**Tc00.1047053508479.340 Succinate--CoA ligase [ADP-forming] subunit alpha, mitochondrial, Trypanosoma cruzi [Q4E2I6]**

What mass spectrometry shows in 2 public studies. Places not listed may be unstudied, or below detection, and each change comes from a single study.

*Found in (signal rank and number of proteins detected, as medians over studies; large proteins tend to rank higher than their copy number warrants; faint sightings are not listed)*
* cultured cells; rank 34 of 1900 (1 study)
* epimastigotes; rank 100 of 7500 (1 study)
* cultured cells; rank 63 of 1900 (1 study)
* amastigotes; rank 150 of 4700 (1 study)
* trypomastigotes; rank 160 of 3400 (1 study)